# Vemurafenib versus vehicle in human A375 melanoma cells [1-218 of 872]

Vemurafenib is a selective inhibitor of mutant BRAF V600E, the oncogenic driver in A375 cells. Blocking it shuts down MEK–ERK signalling and stops cell-cycle progression. Cells were treated with vemurafenib or DMSO vehicle for 24 hours; the dose was not given.

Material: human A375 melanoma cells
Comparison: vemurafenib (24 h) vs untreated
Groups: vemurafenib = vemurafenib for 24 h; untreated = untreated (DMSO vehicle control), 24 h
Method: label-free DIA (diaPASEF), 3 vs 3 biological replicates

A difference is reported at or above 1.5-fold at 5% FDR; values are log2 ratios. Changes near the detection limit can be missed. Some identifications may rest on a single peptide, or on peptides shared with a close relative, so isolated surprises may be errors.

Of 6445 proteins tested, 440 were higher and 432 lower in “vemurafenib” than in “untreated”.

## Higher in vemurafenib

| Gene name | Log2 ratio | Replicates agreeing | q |
| --- | --- | --- | --- |
| S100P | +3.1 | 3/3 | 5e-05 |
| TP53INP2 | +2.8 | 3/3 | 5e-05 |
| ST8SIA4 | +2.4 | 3/3 | 4e-05 |
| BGN | +2.3 | 3/3 | 0.0001 |
| RNF150 | +2.3 | 3/3 | 0.0004 |
| SEMA3C | +2.2 | 3/3 | 0.001 |
| FOXD3 | +2.1 | 3/3 | 0.0001 |
| KLF13 | +2.1 | 3/3 | 0.0006 |
| ADGRG6 | +1.8 | 3/3 | 0.0001 |
| GCHFR | +1.8 | 2/2 | 0.003 |
| SCO1 | +1.8 | 3/3 | 0.002 |
| PCBD2 | +1.8 | 3/3 | 0.0002 |
| CCDC92 | +1.6 | 3/3 | 0.0005 |
| TMEM51 | +1.6 | 3/3 | 0.0002 |
| PBXIP1 | +1.6 | 3/3 | 5e-05 |
| ZNF503 | +1.6 | 3/3 | 0.004 |
| HDAC5 | +1.5 | 3/3 | 0.002 |
| CXADR | +1.5 | 3/3 | 9e-05 |
| EIF5A | +1.5 | 3/3 | 0.01 |
| FAM234A | +1.5 | 3/3 | 5e-05 |
| MDK | +1.5 | 3/3 | 0.0006 |
| NFASC | +1.5 | 3/3 | 0.02 |
| KAZN | +1.5 | 3/3 | 9e-05 |
| AHNAK2 | +1.5 | 3/3 | 0.0004 |
| TPPP3 | +1.4 | 3/3 | 0.0001 |
| MAP1B | +1.4 | 3/3 | 5e-05 |
| CADM1 | +1.4 | 3/3 | 0.0003 |
| HMGN3 | +1.4 | 3/3 | 0.003 |
| CABLES1 | +1.4 | 2/2 | 0.02 |
| CDKN1B | +1.4 | 3/3 | 0.003 |
| ADGRG1 | +1.4 | 3/3 | 0.0003 |
| ALCAM | +1.4 | 3/3 | 0.0001 |
| CNTN1 | +1.4 | 3/3 | 0.002 |
| ZKSCAN1 | +1.3 | 3/3 | 9e-05 |
| GRN | +1.3 | 3/3 | 0.0004 |
| KRCC1 | +1.3 | 3/3 | 0.001 |
| HSPB1 | +1.3 | 3/3 | 0.0002 |
| GPR107 | +1.3 | 3/3 | 0.0003 |
| PDCD4 | +1.3 | 3/3 | 6e-05 |
| LAMP1 | +1.3 | 3/3 | 0.005 |
| TRIM2 | +1.3 | 3/3 | 0.0004 |
| CDKN2C | +1.3 | 3/3 | 0.001 |
| HINT2 | +1.3 | 3/3 | 0.002 |
| PSAP | +1.3 | 3/3 | 0.001 |
| CEND1 | +1.3 | 3/3 | 0.002 |
| DDAH2 | +1.3 | 3/3 | 0.002 |
| ACYP2 | +1.3 | 3/3 | 8e-05 |
| AIF1L | +1.2 | 3/3 | 0.0006 |
| DDR2 | +1.2 | 3/3 | 0.01 |
| FTH1 | +1.2 | 3/3 | 0.0005 |
| L1CAM | +1.2 | 3/3 | 0.001 |
| ZEB2 | +1.2 | 3/3 | 9e-05 |
| PCK2 | +1.2 | 3/3 | 0.0001 |
| OPTN | +1.2 | 3/3 | 0.0009 |
| NEDD8 | +1.2 | 3/3 | 0.002 |
| DNAJB2 | +1.2 | 3/3 | 0.0001 |
| PBX1 | +1.2 | 3/3 | 0.003 |
| POLD4 | +1.2 | 3/3 | 0.001 |
| ENSA | +1.2 | 3/3 | 0.01 |
| IFRD1 | +1.2 | 3/3 | 0.002 |
| CTH | +1.2 | 3/3 | 0.001 |
| HINT1 | +1.2 | 3/3 | 0.02 |
| BLVRB | +1.2 | 3/3 | 9e-05 |
| PCYT1A | +1.2 | 3/3 | 0.001 |
| GNG10 | +1.2 | 3/3 | 0.003 |
| RPL36AL | +1.2 | 3/3 | 0.003 |
| CCDC28B | +1.2 | 3/3 | 0.002 |
| BORCS8 | +1.2 | 3/3 | 9e-05 |
| MED9 | +1.2 | 3/3 | 0.01 |
| SLAIN1 | +1.2 | 3/3 | 0.001 |
| ALDH1L2 | +1.1 | 3/3 | 0.0001 |
| CD99L2 | +1.1 | 3/3 | 0.004 |
| FOSL2 | +1.1 | 3/3 | 0.003 |

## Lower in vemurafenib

| Gene | Log2 ratio | Replicates agreeing | q |
| --- | --- | --- | --- |
| PCLAF | -4.5 | 3/3 | 4e-05 |
| CKAP2 | -2.5 | 3/3 | 9e-05 |
| NUSAP1 | -2.5 | 3/3 | 5e-05 |
| UHRF1 | -2.4 | 3/3 | 4e-05 |
| CDCA5 | -2.4 | 3/3 | 5e-05 |
| PIMREG | -2.3 | 2/2 | 0.003 |
| TACC3 | -2.3 | 3/3 | 5e-05 |
| KPNA7 | -2.2 | 3/3 | 8e-05 |
| UBE2T | -2.2 | 3/3 | 9e-05 |
| UBE2C | -2.1 | 3/3 | 5e-05 |
| KPNA2 | -2.1 | 3/3 | 5e-05 |
| TPX2 | -2.0 | 3/3 | 0.0002 |
| GPRIN1 | -2.0 | 3/3 | 8e-05 |
| TYMS | -2.0 | 3/3 | 4e-05 |
| KIFC1 | -1.9 | 2/2 | 0.0007 |
| ATAD2 | -1.8 | 3/3 | 5e-05 |
| SPDL1 | -1.8 | 3/3 | 0.0005 |
| PHLDA1 | -1.8 | 3/3 | 5e-05 |
| HMMR | -1.8 | 3/3 | 0.0001 |
| KIF2C | -1.8 | 3/3 | 5e-05 |
| MKI67 | -1.8 | 3/3 | 7e-05 |
| UCK2 | -1.7 | 3/3 | 5e-05 |
| CDKN2D | -1.7 | 3/3 | 0.001 |
| CHEK1 | -1.7 | 2/2 | 0.0004 |
| INCENP | -1.7 | 3/3 | 6e-05 |
| ANLN | -1.7 | 3/3 | 0.0004 |
| MAFF | -1.6 | 3/3 | 0.0001 |
| TSHZ2 | -1.6 | 3/3 | 0.0005 |
| TOP2A | -1.5 | 3/3 | 5e-05 |
| CDCA8 | -1.5 | 3/3 | 0.0005 |
| ZFP36L2 | -1.5 | 3/3 | 0.0005 |
| RAD51AP1 | -1.5 | 3/3 | 0.0004 |
| CDCA2 | -1.5 | 2/2 | 0.002 |
| BNIP3 | -1.5 | 2/2 | 0.003 |
| NCAPG2 | -1.5 | 3/3 | 0.0003 |
| ERRFI1 | -1.4 | 2/2 | 0.02 |
| KIF11 | -1.4 | 3/3 | 0.01 |
| CENPF | -1.4 | 3/3 | 0.0002 |
| CDC20 | -1.4 | 2/2 | 0.02 |
| SKA1 | -1.3 | 2/2 | 0.002 |
| UBE2S | -1.3 | 3/3 | 0.001 |
| KIF22 | -1.3 | 2/2 | 0.003 |
| BLM | -1.3 | 3/3 | 0.002 |
| SLBP | -1.3 | 3/3 | 0.003 |
| AFAP1 | -1.3 | 3/3 | 0.0001 |
| HELLS | -1.3 | 3/3 | 0.0001 |
| PTGDS | -1.2 | 2/2 | 0.006 |
| SPRY2 | -1.2 | 3/3 | 0.0009 |
| BCL3 | -1.2 | 3/3 | 0.002 |
| RBL1 | -1.2 | 2/2 | 0.007 |
| ZNF217 | -1.2 | 3/3 | 0.0001 |
| CKS2 | -1.2 | 3/3 | 0.007 |
| TLE4 | -1.2 | 3/3 | 0.001 |
| PSRC1 | -1.2 | 3/3 | 0.002 |
| ZWINT | -1.2 | 3/3 | 0.006 |
| RIF1 | -1.2 | 3/3 | 0.0001 |
| KNSTRN | -1.1 | 3/3 | 0.002 |
| LOXL2 | -1.1 | 2/2 | 0.006 |
| MAD2L1 | -1.1 | 3/3 | 0.006 |
| SIK2 | -1.1 | 2/2 | 0.03 |
| SYDE1 | -1.1 | 3/3 | 0.002 |
| HMGCS1 | -1.1 | 3/3 | 0.0006 |
| THSD7B | -1.1 | 3/3 | 0.001 |
| LDLR | -1.1 | 3/3 | 0.0003 |
| ORC6 | -1.1 | 3/3 | 0.001 |
| ASF1B | -1.1 | 3/3 | 0.002 |
| ETV3 | -1.1 | 3/3 | 0.002 |
| PM20D2 | -1.1 | 3/3 | 0.002 |
| BCAR3 | -1.1 | 3/3 | 0.0003 |
| MCMBP | -1.1 | 3/3 | 0.0003 |
| RAD51 | -1.1 | 2/2 | 0.002 |
| UBE2E3 | -1.1 | 2/2 | 0.007 |

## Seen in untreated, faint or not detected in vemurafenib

| Symbol | Replicates detected |
| --- | --- |
| SOX9 | 3/3 |
| RRM2 | 3/3 |
| ZRANB3 | 3/3 |
| SMTN | 3/3 |
| ESCO2 | 3/3 |
| SLC38A1 | 3/3 |
| TK1 | 3/3 |
| GMNN | 3/3 |
| PHLDA2 | 3/3 |
| RNF138 | 3/3 |
| CKAP2L | 3/3 |
| SEMA7A | 3/3 |
| ARHGAP11A | 3/3 |
| SGO1 | 3/3 |
| ESPL1 | 3/3 |
| GID4 | 3/3 |
| SHCBP1 | 3/3 |
| DTL | 3/3 |
| IPMK | 3/3 |
| ANKH | 3/3 |
| TFAP2B | 3/3 |
| FIRRM | 3/3 |
| PHF19 | 3/3 |
| FASTKD3 | 3/3 |
| MLPH | 3/3 |
| DUSP4 | 3/3 |
| SKIL | 3/3 |
| TTC33 | 3/3 |
| PIGU | 3/3 |
| SLC25A25 | 3/3 |
| HDAC7 | 3/3 |
| MCM10 | 3/3 |
| NKX2-4 | 3/3 |
| CLK1 | 3/3 |
| SLC37A4 | 3/3 |
| NEK6 | 3/3 |
| AIRIM | 3/3 |
| POLRMT | 3/3 |
| RPS6KA5 | 3/3 |
| KDM6A | 3/3 |
| FANCL | 3/3 |
| TAF13 | 3/3 |
| POMK | 3/3 |
| KIF18B | 3/3 |
| BCL2L12 | 3/3 |
| CAMKMT | 3/3 |
| ARHGAP19 | 3/3 |
| FBXO5 | 3/3 |
| PRR11 | 3/3 |
| CTSH | 3/3 |
| MT-ND2 | 3/3 |
| FAM110A | 3/3 |
| GAS2L3 | 3/3 |
| MCPH1 | 3/3 |
| WDR76 | 3/3 |
| RBBP8 | 3/3 |
| STX1A | 3/3 |
| BUB1 | 3/3 |
| DAAM2 | 3/3 |
| SLC4A7 | 3/3 |
| INAVA | 3/3 |
| MASTL | 3/3 |
| OIP5 | 3/3 |
| CPAP | 3/3 |
| INPP5A | 3/3 |
| SOX11 | 3/3 |
| TFAP2C | 3/3 |
| CDCA7 | 3/3 |
| SH2B3 | 3/3 |
| AMMECR1L | 3/3 |
| MSMO1 | 3/3 |
| E2F6 | 3/3 |
| NAT9 | 3/3 |

Proliferation and mitosis proteins fall sharply, including PCLAF, MKI67, TOP2A, TPX2 and CHEK1, as do ERK-dependent genes such as PHLDA1. FOXD3 and several neural-crest or adhesion proteins rise; induction of FOXD3 is a known adaptive response of melanoma cells to BRAF inhibition.